At2g47060 (Probable receptor-like protein kinase At2g47060), Arabidopsis thaliana

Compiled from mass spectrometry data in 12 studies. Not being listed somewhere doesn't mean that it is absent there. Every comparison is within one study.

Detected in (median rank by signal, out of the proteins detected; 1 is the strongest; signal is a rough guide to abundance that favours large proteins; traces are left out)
- whole plant [#2200 of 10000 (1 study)]
- shoot [#2600 of 6000 (3 studies, 2100 to 3600)]
- root [#3600 of 7100 (4 studies, 2300 to 4300)]
- seedling [#3400 of 5400 (3 studies, 500 to 4200)]
- seed [#5200 of 7800 (1 study)]

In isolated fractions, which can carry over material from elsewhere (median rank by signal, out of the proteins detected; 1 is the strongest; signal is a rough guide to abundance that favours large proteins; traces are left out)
- root, plasma membrane [#790 of 4800 (1 study)]
- cultured cells, clathrin-coated vesicles [#870 of 3400 (1 study)]

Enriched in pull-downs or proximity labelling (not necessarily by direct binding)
- CASP1-TurboID vs cytosolic TurboID — streptavidin pull-downs from roots of Arabidopsis thaliana seedlings fed biotin — 12x (n=3)